**A8KA19 – Exportin-T in Homo sapiens**

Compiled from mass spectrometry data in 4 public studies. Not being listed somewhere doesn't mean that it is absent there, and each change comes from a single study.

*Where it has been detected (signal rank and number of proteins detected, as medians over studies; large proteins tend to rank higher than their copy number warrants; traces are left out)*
- gingival fibroblasts (Homo sapiens with Human alphaherpesvirus 1) — rank 860 of 5200 (1 study)
- T2 cells — rank 1100 of 4700 (1 study)
- coronary artery smooth muscle cells — rank 1800 of 3600 (2 studies, 1700 to 1900)